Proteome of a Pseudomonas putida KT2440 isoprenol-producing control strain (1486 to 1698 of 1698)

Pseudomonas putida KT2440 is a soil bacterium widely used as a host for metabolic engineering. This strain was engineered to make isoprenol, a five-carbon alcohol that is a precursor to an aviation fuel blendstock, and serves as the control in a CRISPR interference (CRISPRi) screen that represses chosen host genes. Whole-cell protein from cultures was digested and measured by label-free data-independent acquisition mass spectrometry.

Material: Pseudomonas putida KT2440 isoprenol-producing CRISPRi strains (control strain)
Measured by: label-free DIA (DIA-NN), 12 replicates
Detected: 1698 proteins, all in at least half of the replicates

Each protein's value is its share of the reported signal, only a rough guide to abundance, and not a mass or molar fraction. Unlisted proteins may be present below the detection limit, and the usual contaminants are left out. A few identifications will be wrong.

gene	protein_id	protein	amount (ppm)
PP_1353	Q88N63	Small-conductance mechanosensitive channel	18
PP_1191	Q88NL6	S4 domain protein	18
flgF	Q88ER7	Flagellar basal-body rod protein FlgF	18
tsaC	Q88RQ9	Threonylcarbamoyl-AMP synthase	18
dxr	Q88MH4	1-deoxy-D-xylulose 5-phosphate reductoisomerase	18
tolA	Q88NI6	Biopolymer transport protein TolA	17
hemH	Q88PV4	Ferrochelatase	17
PP_4331	Q88EX1	Chemotaxis protein	17
PP_1964	Q88LG8	Deoxynucleotide monophosphate kinase, putative	17
rlmJ	Q88D82	Ribosomal RNA large subunit methyltransferase J	17
PP_2309	Q88KI1	Terminase	17
PP_0695	Q88Q03	Uncharacterized protein	17
ccmF	Q88EY0	Cytochrome c-type biogenesis protein CcmF	17
PP_2536	Q88JW1	Glutathione S-transferase family protein	17
PP_0359	Q88QX5	Stress response kinase A	17
PP_3140	Q88I61	Glycosyl transferase, group 2 family protein	17
phoU	Q88C58	Phosphate-specific transport system accessory protein PhoU	17
PP_2130	Q88L07	Soluble lytic transglycosylase, putative	16
ttg2B	Q88P93	Toluene tolerance ABC efflux transporter, permease	16
selA	Q88QJ8	L-seryl-tRNA(Sec) selenium transferase	16
PP_3108	Q88I91	Rhs-related protein	16
fadD2	Q88EB6	Long-chain-fatty-acid--CoA ligase	16
PP_3757	Q88GG7	Response regulator	16
PP_4943	Q88D84	Glycosyl transferase, putative	16
aguA	Q88R68	Agmatine deiminase	16
PP_3705	Q88GL6	Uncharacterized protein	16
PP_3506	Q88H59	Magnesium chelatase, subunit ChII	15
mltF	Q88P17	Membrane-bound lytic murein transglycosylase F	15
PP_2305	Q88KI5	PNPLA domain-containing protein	15
PP_4780	Q88DP4	Acyl-CoA dehydrogenase, putative	15
PP_4285	Q88F14	5-hydroxyisourate hydrolase	15
PP_4844	Q88DI1	Branched-chain amino acid ABC transporter, ATP-binding protein, putative	15
PP_3585	Q88GY1	RND transporter, membrane fusion protein	15
PP_0570	Q88QC4	Extracellular protein, putative	15
murB	Q88LM5	UDP-N-acetylenolpyruvoylglucosamine reductase	15
sixA	Q88FD1	Phosphohistidine phosphatase SixA	15
PP_2475	Q88K18	Transcriptional regulator, TetR family	15
PP_1475	Q88MU3	CAIB/BAIF family protein	15
rbsR	Q88K35	Ribose operon repressor	15
PP_3147	Q88I54	Periplasmic polyamine-binding protein, putative	15
PP_4601	Q88E66	Transcriptional regulator, LysR family	15
cobI	Q88DJ8	Precorrin-2 C20-methyltransferase	15
PP_2424	Q88K67	RNA 2',3'-cyclic phosphodiesterase	15
lolC	Q88KY5	Lipoprotein releasing system, permease protein	14
PP_2216	Q88KS3	Acyl-CoA dehydrogenase family protein	14
ntrB	Q88CY2	Histidine kinase	14
PP_1459	Q88MV9	CBS domain protein	14
PP_2677	Q88JH2	Quinoprotein dehydrogenase-associated SoxYZ-like carrier	14
PP_4799	Q88DM6	Muramoyltetrapeptide carboxypeptidase, putative	14
PP_2325	Q88KG5	2-dehydropantoate 2-reductase	14
fadH	Q88LC7	2,4-dienoyl-CoA reductase FadH	14
mexT	Q88J23	Transcriptional regulator MexT	14
PP_4594	Q88E72	Cystathionine gamma-synthase, putative	14
PP_5002	Q88D26	Gamma-butyrobetaine hydroxylase-like N-terminal domain-containing protein	14
PP_0353	Q88QY1	Exonuclease	14
xenB	Q88PD0	Xenobiotic reductase B	14
recQ	Q88EE9	ATP-dependent DNA helicase RecQ	13
PP_5388	Q88BZ5	Probable exported copper efflux protein	13
PP_3091	Q88IA8	ImcF-like family protein	13
PP_2379	Q88KB1	Sco1/SenC family protein	13
PP_4115	Q88FI1	Uncharacterized protein	13
PP_4508	Q88EF7	Transcriptional regulator, AraC family	13
ampC	Q88IX3	Beta-lactamase	13
PP_1899	Q88LN0	ExbD/TolR family protein	13
PP_3186	Q88I16	Transcriptional activator, putative	13
folC	Q88LD8	Folylpolyglutamate synthetase	13
PP_2332	Q88KF8	Retropepsin-like aspartic endopeptidase domain-containing protein	13
htpX	Q88LQ8	Protease HtpX	13
PP_1418	Q88N00	Tricarboxylate transport protein TctC, putative	13
PP_4460	Q88EK2	Transcriptional regulator, LysR family	13
phnW	Q88KT0	2-aminoethylphosphonate--pyruvate transaminase	13
ruvB	Q88NJ0	Holliday junction branch migration complex subunit RuvB	13
PP_1918	Q88LL2	Endolytic murein transglycosylase	12
PP_5067	Q88CW3	Potassium efflux system protein KefA, putative	12
PP_0619	Q88Q76	Branched-chain amino acid ABC transporter, periplasmic amino acid-binding protein	12
PP_2491	Q88K02	ThiJ/PfpI family protein	12
PP_4692	Q88DX6	Aminotransferase, class I	12
PP_0938	Q88PB2	YhdP central domain-containing protein	12
PP_0178	Q88RF2	Efflux transporter, membrane fusion protein, putative	12
PP_2311	Q88KH9	Hydrolase, TatD family	12
PP_3557	Q88H08	Methyl-accepting chemotaxis transducer	12
PP_1695	Q88M79	Sodium-solute symporter/sensory box histidine kinase/response regulator, putative	12
est	Q88FR2	Esterase	12
PP_2013	Q88LC2	Calcineurin-like phosphoesterase domain-containing protein	12
PP_3120	Q88I81	Oxidoreductase, aldo/keto reductase family	12
PP_4619	Q88E49	Maleylacetoacetate isomerase, putative	12
ggt-2	Q88E09	Gamma-glutamyltransferase	11
PP_4002	Q88FT0	ATPase, AAA family	11
PP_3964	Q88FW3	ISPpu14, transposase Orf3	11
PP_4860	Q88DG5	Mannose-6-phosphate isomerase, putative	11
PP_1743	Q88M32	Sodium:solute symporter family protein	11
PP_2906	Q88IU3	Histidine kinase	11
PP_0058	Q88RS1	1-acyl-sn-glycerol-3-phosphate acyltransferase, putative	11
PP_0030	Q88RU9	Histidine kinase	11
PP_5268	Q88CB3	Transcriptional regulator, Cro/CI family	11
PP_3775	Q88GE9	Sarcosine oxidase, putative	11
flgM	Q88EQ8	Negative regulator of flagellin synthesis FlgM	11
PP_0983	Q88P70	LPS export ABC transporter permease LptG	11
ihfB	P0A128	Integration host factor subunit beta	11
maf-1	Q88PB4	dTTP/UTP pyrophosphatase	11
colR	Q88PE9	DNA-binding response regulator ColR	11
anmK	Q88QQ4	Anhydro-N-acetylmuramic acid kinase	10
cobJ	Q88DJ9	Precorrin-3B C17-methyltransferase	10
PP_1819	Q88LV8	Methyl-accepting chemotaxis transducer	10
PP_1661	Q88MB3	Dehydrogenase subunit, putative	10
galE	Q88I72	UDP-glucose-4-epimerase	10
PP_4897	Q88DD0	N-acetylmuramoyl-L-alanine amidase	10
rlmN	Q88PK0	Dual-specificity RNA methyltransferase RlmN	10
PP_4503	Q88EG2	DNA-binding response regulator	10
rnhA	Q88FF5	Ribonuclease HI	9.9
PP_5157	Q88CM3	Conserved domain protein	9.9
katA	Q88QK9	Catalase	9.9
PP_5196	Q88CI5	Iron ABC transporter, periplasmic iron-binding protein, putative	9.8
dsrE	Q88FT9	DsrE protein	9.8
paaH	Q88GG9	3-hydroxybutyryl-CoA dehydrogenase	9.6
PP_3484	Q88H77	Response regulator	9.6
PP_1272	Q88NE0	Multidrug efflux MFS membrane fusion protein, putative	9.6
sdhE	Q88MZ4	FAD assembly factor SdhE	9.5
rsmB	Q88RR3	Ribosomal RNA small subunit methyltransferase B	9.5
PP_0893	Q88PF7	ThiJ/PfpI family protein	9.5
flgE	Q88ER5	Flagellar hook protein FlgE	9.4
PP_5022	Q88D07	Amino acid ABC transporter, ATP-binding protein	9.3
aroP	Q88PC3	Aromatic amino acid transporter	9.3
PP_4540	Q88EC6	Hydrolase, alpha/beta fold family	9.2
PP_4748	Q88DS5	Amino acid ABC transporter, periplasmic amino acid-binding protein	9.2
PP_4204	Q88F94	Transcriptional regulator, Cro/CI family	9.1
PP_4576	Q88E90	Allophanate hydrolase subunit	9
PP_1526	Q88MP4	Beta-(1-3)-glucosyl transferase, putative	9
PP_1806	Q88LX1	Arabinose 5-phosphate isomerase	9
gcvP2	Q88CI9	Glycine dehydrogenase (decarboxylating) 2	8.9
PP_1761	Q88M14	Sensory box protein/GGDEF family protein	8.8
PP_5259	Q88CC2	Transcriptional regulator, LysR family	8.6
PP_1795	Q88LY1	Uncharacterized protein	8.3
tpm	Q88LQ9	Thiopurine S-methyltransferase	8.3
PP_1821	Q88LV6	Glutathione S-transferase family protein	8.3
PP_4996	Q88D32	Putative pre-16S rRNA nuclease	8.2
thiO	Q88Q83	Glycine oxidase	8.2
PP_3366	Q88HJ1	Transcriptional regulator, LysR family	8
PP_1822	Q88LV5	GST N-terminal domain-containing protein	8
PP_3212	Q88HZ0	Rieske 2Fe-2S family protein	7.9
coq7	Q88QR1	3-demethoxyubiquinol 3-hydroxylase	7.9
PP_5173	Q88CK7	RND efflux transporter	7.8
PP_3139	Q88I62	Glycosyl transferase, group 1 family protein	7.8
PP_3629	Q88GT8	PhnB-like domain-containing protein	7.7
ccoO-1	Q88F48	Cytochrome c oxidase, cbb3-type, subunit II	7.6
PP_3370	Q88HI7	Oxidoreductase, aldo/keto reductase family	7.5
PP_3067	Q88ID2	PIN like domain-containing protein	7.5
PP_4681	Q88DY7	YqcC-like domain-containing protein	7.3
PP_4906	Q88DC1	HDOD domain-containing protein	7.3
ubiH	Q88CI2	2-octaprenyl-6-methoxyphenyl hydroxylase	7.3
PP_5345	Q88C38	Acetyltransferase, GNAT family	7.1
PP_3650	Q88GR8	MutT/nudix family protein	6.9
PP_2368	Q88KC2	Oxidoreductase, aldo/keto reductase family	6.8
PP_2254	Q88KN6	Transcriptional regulator, GntR family	6.8
PP_0263	Q88R71	Sigma-54 dependent response regulator	6.8
PP_4575	Q88E91	Urea amidolyase-related protein	6.6
PP_5202	Q88CH9	Cell division protein ZapA	6.6
PP_4581	Q88E85	Amidotransferase	6.5
PP_3569	Q88GZ6	Quinate dehydrogenase (Pyrroloquinoline-quinone), putative	6.5
PP_5070	Q88CW0	ParA family protein	6.5
PP_4786	Q88DN8	DUF1820 family protein	6.4
PP_4652	Q88E16	Membrane protein, putative	6.3
PP_2487	Q88K06	Aldehyde dehydrogenase family protein	6.3
PP_4916	Q88DB1	Esterase	6.3
pcaC	Q88N35	4-carboxymuconolactone decarboxylase	6.2
PP_3525	Q88H40	FAD/FMN-containing dehydrogenase	6.2
PP_0046	Q88RT3	Porin, putative	6.2
PP_3534	Q88H31	Transcriptional regulator, LysR family	6.1
PP_3364	Q88HJ2	Response regulator	6
holA	Q88DM9	DNA polymerase III, delta subunit	5.8
PP_5163	Q88CL7	Acetyltransferase, CysE/LacA/LpxA/NodL family	5.8
PP_4994	Q88D34	TonB C-terminal domain-containing protein	5.7
fliI	Q88ET7	Flagellum-specific ATP synthase FliI	5.7
dppA	Q88PG8	Dipeptide ABC transporter, periplasmic dipeptide-binding protein	5.7
hyi	Q88F02	Hydroxypyruvate isomerase	5.7
alr	Q88GJ9	Broad specificity amino-acid racemase	5.7
PP_3445	Q88HB5	DUF1173 domain-containing protein	5.6
rbsK	Q88K34	Ribokinase	5.4
hrpB	Q88DQ1	ATP-dependent helicase HrpB	5.3
PP_4669	Q88DZ9	OmpA family protein	5.3
PP_4589	Q88E77	D-isomer specific 2-hydroxyacid dehydrogenase family protein	5.2
PP_1142	Q88NR3	DUF2288 domain-containing protein	5.2
PP_0299	Q88R35	Uncharacterized protein	5
PP_4985	Q88D43	Ribosomal RNA small subunit methyltransferase E	5
PP_1062	Q88NZ1	MutT/nudix family protein	4.7
PP_2447	Q88K45	Peptidase C39 family protein	4.5
oprC	Q88DI7	Outer membrane copper receptor OprC	4.5
PP_4150	Q88FE7	Peptide ABC transporter, ATP-binding protein	4.4
PP_4824	Q88DK1	Sensor histidine kinase/response regulator	4.4
PP_0509	Q88QI3	Uncharacterized protein	4.3
PP_2125	Q88L12	Probable lipid kinase YegS-like	4.2
PP_2330	Q88KG0	ATP-grasp domain-containing protein	4.2
PP_3930	Q88FZ6	Glycine zipper domain-containing protein	4.1
PP_3234	Q88HW9	Heat shock protein, HSP20 family	4
PP_3130	Q88I71	Uncharacterized protein	3.8
PP_1700	Q88M74	Acyltransferase	3.7
PP_4636	Q88E32	Beta-ketothiolase	3.6
pxpA2	Q88E89	5-oxoprolinase subunit A 2	3.5
PP_0163	Q88RG7	Transcriptional regulator, GntR family	3.2
PP_0521	Q88QH2	Uncharacterized protein	3.1
dsbD-1	Q88QD3	Thiol:disulfide interchange protein DsbD	3
PP_0891	Q88PF9	Lipid/polyisoprenoid-binding YceI-like domain-containing protein	2.8
PP_1126	Q88NS8	Hydrolase, putative	2.7
potI	Q88CK3	Putrescine ABC transporter, permease protein	2.7
PP_3691	Q88GN0	DNA helicase-related protein	2.6
mutM	Q88CQ5	Formamidopyrimidine-DNA glycosylase	2.5
PP_4553	Q88EB3	RNA polymerase sigma-70 factor, ECF subfamily	2.4
tonB	Q88C75	Ferric siderophore transport system, periplasmic binding protein TonB	2.3
PP_0386	Q88QU8	Sensory box protein	2.2
PP_5175	Q88CK5	HlyD family secretion protein	2.1
PP_0430	Q88QQ8	Uncharacterized protein	2.1
PP_0064	Q88RR5	TPR domain protein	2
PP_1120	Q88NT4	Uncharacterized protein	2